# Effect of dexamethasone on proteins released by cytokine-treated human articular cartilage explants

Human knee cartilage explants from one donor were cultured for three weeks with TNF-α, IL-6 and soluble IL-6 receptor, with or without 100 nM dexamethasone. The glucocorticoid was tested for its ability to counter inflammation-driven cartilage breakdown.

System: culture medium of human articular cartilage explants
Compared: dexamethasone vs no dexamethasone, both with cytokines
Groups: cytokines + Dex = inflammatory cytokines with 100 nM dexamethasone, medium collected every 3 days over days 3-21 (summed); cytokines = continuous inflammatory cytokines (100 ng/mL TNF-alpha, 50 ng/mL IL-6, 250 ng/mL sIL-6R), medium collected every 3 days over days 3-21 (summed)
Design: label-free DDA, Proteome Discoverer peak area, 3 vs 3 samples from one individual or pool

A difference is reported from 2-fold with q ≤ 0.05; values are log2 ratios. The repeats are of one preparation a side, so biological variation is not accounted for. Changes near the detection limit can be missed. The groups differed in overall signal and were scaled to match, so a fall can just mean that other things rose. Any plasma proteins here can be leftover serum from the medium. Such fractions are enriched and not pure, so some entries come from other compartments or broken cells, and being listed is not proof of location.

Of 449 proteins tested, 2 were higher and 4 lower in “cytokines + Dex” than in “cytokines”.

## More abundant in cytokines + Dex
gene name	name	log2 fold change	replicates agreeing
SERPINA3	Alpha-1-antichymotrypsin	+3.4	3/3
CST3	Cystatin-C	+2.8	3/3

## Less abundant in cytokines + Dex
gene name	protein	log2 fold change	replicates agreeing
MMP13	Collagenase 3	-4.7	3/3
SPP1	Osteopontin	-4.2	3/3
COL1A1	Collagen alpha-1(I) chain	-4.1	3/3
MMP1	Interstitial collagenase	-3.4	3/3

Dexamethasone lowered release of the collagenases MMP13 and MMP1, of collagen I and of osteopontin. It raised alpha-1-antichymotrypsin (SERPINA3), a classic glucocorticoid-induced gene, and cystatin C. All replicates come from a single donor, so they are repeats and not independent individuals.